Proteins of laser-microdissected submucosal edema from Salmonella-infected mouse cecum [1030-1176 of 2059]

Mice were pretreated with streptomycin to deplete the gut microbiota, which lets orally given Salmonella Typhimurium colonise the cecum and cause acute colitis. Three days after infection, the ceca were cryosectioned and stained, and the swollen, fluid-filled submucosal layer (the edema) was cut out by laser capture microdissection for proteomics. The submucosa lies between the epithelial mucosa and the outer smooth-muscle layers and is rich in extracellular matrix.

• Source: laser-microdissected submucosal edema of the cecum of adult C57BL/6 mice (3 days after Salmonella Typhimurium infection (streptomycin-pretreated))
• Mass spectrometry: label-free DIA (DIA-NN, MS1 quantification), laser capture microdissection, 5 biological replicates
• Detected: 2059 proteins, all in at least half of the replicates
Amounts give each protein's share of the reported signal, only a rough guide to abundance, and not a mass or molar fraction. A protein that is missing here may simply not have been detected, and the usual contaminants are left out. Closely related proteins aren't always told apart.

1030. Aip – AH receptor-interacting protein [O08915] — 74 ppm
1031. Cybb – NADPH oxidase 2 [Q61093] — 74 ppm
1032. Hpx – Hemopexin [Q91X72] — 74 ppm
1033. Qsox1 – Sulfhydryl oxidase 1 [Q8BND5] — 74 ppm
1034. Acads – Short-chain specific acyl-CoA dehydrogenase, mitochondrial [Q07417] — 74 ppm
1035. Trex1 – Three-prime repair exonuclease 1 [Q91XB0] — 74 ppm
1036. Cbx3 – Chromobox protein homolog 3 [P23198] — 74 ppm
1037. Actl6a – Actin-like protein 6A [Q9Z2N8] — 74 ppm
1038. Eif3f – Eukaryotic translation initiation factor 3 subunit F [Q9DCH4] — 73 ppm
1039. Tppp – Tubulin polymerization-promoting protein [Q7TQD2] — 73 ppm, detected in 4 of 5
1040. Arhgef7 – Rho guanine nucleotide exchange factor 7 [Q9ES28] — 73 ppm
1041. Fam162a – Protein FAM162A [Q9D6U8] — 73 ppm, detected in 4 of 5
1042. Macroh2a2 – Core histone macro-H2A.2 [Q8CCK0] — 73 ppm, detected in 4 of 5
1043. Sgpl1 – Sphingosine-1-phosphate lyase 1 [Q8R0X7] — 73 ppm
1044. Rab31 – Ras-related protein Rab-31 [Q921E2] — 73 ppm
1045. Amfr – E3 ubiquitin-protein ligase AMFR [Q9R049] — 73 ppm
1046. Agpat2 – 1-acyl-sn-glycerol-3-phosphate acyltransferase beta [Q8K3K7] — 73 ppm, detected in 3 of 5
1047. Ostf1 – Osteoclast-stimulating factor 1 [Q62422] — 72 ppm
1048. H2-Eb1 – H-2 class II histocompatibility antigen, E-S beta chain [P04231] — 72 ppm
1049. Nectin2 – Nectin-2 [P32507] — 72 ppm
1050. Acly – ATP-citrate synthase [Q91V92] — 72 ppm
1051. Hpcal1 – Hippocalcin-like protein 1 [P62748] — 72 ppm
1052. Faf2 – FAS-associated factor 2 [Q3TDN2] — 72 ppm, detected in 4 of 5
1053. Eif4g2 – Eukaryotic translation initiation factor 4 gamma 2 [Q62448] — 72 ppm, detected in 4 of 5
1054. Ethe1 – Persulfide dioxygenase ETHE1, mitochondrial [Q9DCM0] — 72 ppm, detected in 3 of 5
1055. Fam3d – Protein FAM3D [P97805] — 71 ppm, detected in 4 of 5
1056. Shmt2 – Serine hydroxymethyltransferase, mitochondrial [Q9CZN7] — 71 ppm
1057. Fkbp5 – Peptidyl-prolyl cis-trans isomerase FKBP5 [Q64378] — 71 ppm
1058. Entpd2 – Ectonucleoside triphosphate diphosphohydrolase 2 [O55026] — 71 ppm
1059. Pam16 – Mitochondrial import inner membrane translocase subunit TIM16 [Q9CQV1] — 71 ppm
1060. Acbd3 – Golgi resident protein GCP60 [Q8BMP6] — 71 ppm
1061. Prkaca/Prkacb – cAMP-dependent protein kinase catalytic subunit alpha [P05132] — 71 ppm
1062. Fam3b – Protein FAM3B [Q9D309] — 71 ppm, detected in 4 of 5
1063. Bcam – Basal cell adhesion molecule [Q9R069] — 71 ppm, detected in 4 of 5
1064. Mpeg1 – Macrophage-expressed gene 1 protein [A1L314] — 70 ppm
1065. Nid2 – Nidogen-2 [O88322] — 70 ppm
1066. Gapvd1 – GTPase-activating protein and VPS9 domain-containing protein 1 [Q6PAR5] — 70 ppm
1067. Fut2 – Galactoside alpha-(1,2)-fucosyltransferase 2 [Q9JL27] — 70 ppm, detected in 3 of 5
1068. Fis1 – Mitochondrial fission 1 protein [Q9CQ92] — 70 ppm
1069. Coro2a – Coronin-2A [Q8C0P5] — 70 ppm, detected in 3 of 5
1070. Abcf1 – ATP-binding cassette sub-family F member 1 [Q6P542] — 70 ppm
1071. Ndufb10 – NADH dehydrogenase [ubiquinone] 1 beta subcomplex subunit 10 [Q9DCS9] — 70 ppm
1072. Capza2 – F-actin-capping protein subunit alpha-2 [P47754] — 70 ppm
1073. Pdlim5 – PDZ and LIM domain protein 5 [Q8CI51] — 70 ppm, detected in 4 of 5
1074. Puf60 – Poly(U)-binding-splicing factor PUF60 [Q3UEB3] — 70 ppm
1075. Rhog – Rho-related GTP-binding protein RhoG [P84096] — 70 ppm
1076. Igkv12-44 – Immunoglobulin kappa variable 12-44 [A0A140T8M2] — 70 ppm
1077. Ewsr1 – RNA-binding protein EWS [Q61545] — 69 ppm, detected in 4 of 5
1078. Anks1a – Ankyrin repeat and SAM domain-containing protein 1A [P59672] — 69 ppm, detected in 3 of 5
1079. Ptbp3 – Polypyrimidine tract-binding protein 3 [Q8BHD7] — 68 ppm
1080. Gatad2a – Transcriptional repressor p66 alpha [Q8CHY6] — 68 ppm
1081. Cnn2 – Calponin-2 [Q08093] — 68 ppm
1082. Snrpd1 – Small nuclear ribonucleoprotein Sm D1 [P62315] — 68 ppm
1083. Aldh3b1 – Aldehyde dehydrogenase family 3 member B1 [Q80VQ0] — 68 ppm
1084. Eif2s3x/Eif2s3y – Eukaryotic translation initiation factor 2 subunit 3, X-linked [Q9Z0N1] — 68 ppm
1085. Sh3gl1 – Endophilin-A2 [Q62419] — 68 ppm
1086. Ikbip – Inhibitor of nuclear factor kappa-B kinase-interacting protein [Q9DBZ1] — 68 ppm
1087. Hmgb2 – High mobility group protein B2 [P30681] — 68 ppm
1088. Vps35 – Vacuolar protein sorting-associated protein 35 [Q9EQH3] — 68 ppm
1089. Hmox2 – Heme oxygenase 2 [O70252] — 68 ppm
1090. Hspa4 – Heat shock 70 kDa protein 4 [Q61316] — 68 ppm
1091. Aldh1l1 – Cytosolic 10-formyltetrahydrofolate dehydrogenase [Q8R0Y6] — 68 ppm, detected in 4 of 5
1092. Rab35 – Ras-related protein Rab-35 [Q6PHN9] — 68 ppm
1093. Timm8b – Mitochondrial import inner membrane translocase subunit Tim8 B [P62077] — 68 ppm
1094. Lin7c – Protein lin-7 homolog C [O88952] — 68 ppm
1095. Ubr4 – E3 ubiquitin-protein ligase UBR4 [A2AN08] — 67 ppm
1096. Ifi205a – Interferon-activable protein 205-A [Q8CGE8] — 67 ppm
1097. Tomm70 – Mitochondrial import receptor subunit TOM70 [Q9CZW5] — 67 ppm
1098. Pnn – Pinin [O35691] — 67 ppm
1099. Ube2d3/Ube2d2 – Ubiquitin-conjugating enzyme E2 D3 [P61079] — 67 ppm
1100. Synj1 – Synaptojanin-1 [Q8CHC4] — 67 ppm
1101. Tes – Testin [P47226] — 67 ppm
1102. Dnajc13 – DnaJ heat shock protein family (Hsp40) member C13 [D4AFX7] — 67 ppm
1103. Synpo – Synaptopodin [Q8CC35] — 66 ppm
1104. Fxr1 – RNA-binding protein FXR1 [Q61584] — 66 ppm
1105. Svep1 – Sushi, von Willebrand factor type A, EGF and pentraxin domain-containing protein 1 [A2AVA0] — 66 ppm
1106. Apool – MICOS complex subunit Mic27 [Q78IK4] — 66 ppm
1107. Eif4g1 – Eukaryotic translation initiation factor 4 gamma 1 [Q6NZJ6] — 66 ppm
1108. Upf2 – Regulator of nonsense transcripts 2 [A2AT37] — 66 ppm, detected in 4 of 5
1109. Rangap1 – Ran GTPase-activating protein 1 [P46061] — 66 ppm
1110. Cd47 – Leukocyte surface antigen CD47 [Q61735] — 66 ppm
1111. Paics – Bifunctional phosphoribosylaminoimidazole carboxylase/phosphoribosylaminoimidazole succinocarboxamide synthetase [Q9DCL9] — 66 ppm, detected in 4 of 5
1112. Synj2bp – Synaptojanin-2-binding protein [Q9D6K5] — 66 ppm
1113. Cpne1 – Copine-1 [Q8C166] — 66 ppm
1114. Eci1 – Enoyl-CoA delta isomerase 1, mitochondrial [P42125] — 65 ppm, detected in 4 of 5
1115. Afg3l2 – Mitochondrial inner membrane m-AAA protease component AFG3L2 [Q8JZQ2] — 65 ppm, detected in 4 of 5
1116. Apmap – Adipocyte plasma membrane-associated protein [Q9D7N9] — 65 ppm
1117. Rbbp7 – Histone-binding protein RBBP7 [Q60973] — 65 ppm
1118. Add3 – Gamma-adducin [Q9QYB5] — 65 ppm, detected in 4 of 5
1119. Tubb2a/Tubb2b – Tubulin beta-2A chain [Q7TMM9] — 65 ppm
1120. Rnf213 – E3 ubiquitin-protein ligase RNF213 [E9Q555] — 65 ppm
1121. Ndufs6 – NADH dehydrogenase [ubiquinone] iron-sulfur protein 6, mitochondrial [P52503] — 65 ppm, detected in 3 of 5
1122. Top2b – DNA topoisomerase 2-beta [Q64511] — 64 ppm
1123. Q8WUR0 – Protein C19orf12 homolog — 64 ppm
1124. Tp53bp1 – TP53-binding protein 1 [P70399] — 64 ppm, detected in 4 of 5
1125. Ube2n – Ubiquitin-conjugating enzyme E2 N [P61089] — 64 ppm
1126. Dhrs1 – Dehydrogenase/reductase SDR family member 1 [Q99L04] — 64 ppm
1127. Dctn2 – Dynactin subunit 2 [Q99KJ8] — 64 ppm
1128. Pkp1 – Plakophilin-1 [P97350] — 63 ppm
1129. Lsm6 – U6 snRNA-associated Sm-like protein LSm6 [P62313] — 63 ppm
1130. Plekho2 – Pleckstrin homology domain-containing family O member 2 [Q8K124] — 63 ppm
1131. Atp2b4 – Plasma membrane calcium-transporting ATPase 4 [Q6Q477] — 63 ppm, detected in 4 of 5
1132. Chl1 – Neural cell adhesion molecule L1-like protein [P70232] — 63 ppm
1133. Btf3 – Transcription factor BTF3 [Q64152] — 63 ppm
1134. Nup214 – Nuclear pore complex protein Nup214 [Q80U93] — 63 ppm
1135. Ighv6-3 – Immunoglobulin heavy variable 6-3 [A0A075B5T2] — 63 ppm
1136. Gstm1 – Glutathione S-transferase Mu 1 [P10649] — 63 ppm
1137. Comt – Catechol O-methyltransferase [O88587] — 62 ppm, detected in 4 of 5
1138. C5 – Complement C5 [P06684] — 62 ppm
1139. Plod3 – Multifunctional procollagen lysine hydroxylase and glycosyltransferase LH3 [Q9R0E1] — 62 ppm
1140. Ca4 – Carbonic anhydrase 4 [Q64444] — 62 ppm, detected in 3 of 5
1141. Psmd8 – 26S proteasome non-ATPase regulatory subunit 8 [Q9CX56] — 62 ppm
1142. Plcb3 – 1-phosphatidylinositol 4,5-bisphosphate phosphodiesterase beta-3 [P51432] — 62 ppm
1143. Sdha – Succinate dehydrogenase [ubiquinone] flavoprotein subunit, mitochondrial [Q8K2B3] — 62 ppm
1144. Dido1 – Death-inducer obliterator 1 [Q8C9B9] — 62 ppm
1145. Inpp5d – Phosphatidylinositol 3,4,5-trisphosphate 5-phosphatase 1 [Q9ES52] — 62 ppm
1146. Swap70 – Switch-associated protein 70 [Q6A028] — 61 ppm
1147. Ilk – Scaffold protein ILK [O55222] — 61 ppm
1148. Eppk1 – Epiplakin [Q8R0W0] — 61 ppm
1149. Cars1 – Cysteine--tRNA ligase, cytoplasmic [Q9ER72] — 61 ppm, detected in 4 of 5
1150. Psmd13 – 26S proteasome non-ATPase regulatory subunit 13 [Q9WVJ2] — 61 ppm
1151. Bdh1 – D-beta-hydroxybutyrate dehydrogenase, mitochondrial [Q80XN0] — 61 ppm, detected in 3 of 5
1152. Eprs1 – Bifunctional glutamate/proline--tRNA ligase [Q8CGC7] — 61 ppm
1153. Alg5 – Dolichyl-phosphate beta-glucosyltransferase [Q9DB25] — 60 ppm
1154. Papss2 – Bifunctional 3'-phosphoadenosine 5'-phosphosulfate synthase 2 [O88428] — 60 ppm, detected in 4 of 5
1155. Opa1 – Dynamin-like GTPase OPA1, mitochondrial [P58281] — 60 ppm
1156. Erap1 – Endoplasmic reticulum aminopeptidase 1 [Q9EQH2] — 60 ppm
1157. Acadvl – Very long-chain specific acyl-CoA dehydrogenase, mitochondrial [P50544] — 60 ppm
1158. Cyrib – CYFIP-related Rac1 interactor B [Q921M7] — 60 ppm
1159. Srsf1 – Serine/arginine-rich splicing factor 1 [Q6PDM2] — 60 ppm
1160. Pacsin2 – Protein kinase C and casein kinase substrate in neurons protein 2 [Q9WVE8] — 60 ppm
1161. Septin9 – Septin-9 [Q80UG5] — 60 ppm
1162. Loxl1 – Lysyl oxidase homolog 1 [P97873] — 60 ppm
1163. Gpd2 – Glycerol-3-phosphate dehydrogenase, mitochondrial [Q64521] — 59 ppm
1164. Map1b – Microtubule-associated protein 1B [P14873] — 59 ppm
1165. Armc10 – Armadillo repeat-containing protein 10 [Q9D0L7] — 59 ppm, detected in 4 of 5
1166. Sacm1l – Phosphatidylinositol-3-phosphatase SAC1 [Q9EP69] — 59 ppm
1167. Snx9 – Sorting nexin-9 [Q91VH2] — 59 ppm
1168. Sucla2 – Succinate--CoA ligase [ADP-forming] subunit beta, mitochondrial [Q9Z2I9] — 59 ppm
1169. Itgb4 – Integrin beta-4 [A2A863] — 59 ppm
1170. Mthfd1l – Monofunctional C1-tetrahydrofolate synthase, mitochondrial [Q3V3R1] — 58 ppm
1171. Hnrnph3 – Heterogeneous nuclear ribonucleoprotein H3 [D3YWT1] — 58 ppm, detected in 4 of 5
1172. Nme2 – Nucleoside diphosphate kinase B [Q01768] — 58 ppm
1173. Gfpt1 – Glutamine--fructose-6-phosphate aminotransferase [isomerizing] 1 [P47856] — 58 ppm, detected in 4 of 5
1174. Slc12a2 – Solute carrier family 12 member 2 [P55012] — 58 ppm
1175. Bax – Apoptosis regulator BAX [Q07813] — 58 ppm, detected in 4 of 5
1176. Ddx23 – RNA helicase [D3Z0M9] — 58 ppm